Title: Oryza sativa Os09g0481200 Photosystem I reaction center subunit V, chloroplastic [A0A0P0XNM8]

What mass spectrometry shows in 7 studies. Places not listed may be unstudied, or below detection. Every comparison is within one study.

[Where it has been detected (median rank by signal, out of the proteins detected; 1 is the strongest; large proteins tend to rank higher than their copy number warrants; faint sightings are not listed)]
- leaf; no. 180 of 7500 (5 studies, 150 to 860)
- seedling; no. 390 of 4200 (1 study)
- leaf (Oryza sativa with Schizotetranychus oryzae); no. 210 of 510 (1 study)
- shoot; no. 1700 of 4300 (1 study)
- shoot (Oryza sativa with Rhizoctonia solani); no. 1800 of 4300 (1 study)
- seed; no. 3500 of 6000 (1 study)

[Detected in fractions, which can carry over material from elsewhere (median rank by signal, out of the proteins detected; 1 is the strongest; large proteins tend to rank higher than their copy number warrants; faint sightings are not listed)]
- shoot, extracellular vesicles (Oryza sativa with Rhizoctonia solani); no. 120 of 3300 (1 study)
- shoot, extracellular vesicles; no. 170 of 3900 (1 study)

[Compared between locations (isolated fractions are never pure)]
- Oryza sativa; seed vs leaf: 9x lower (n=3)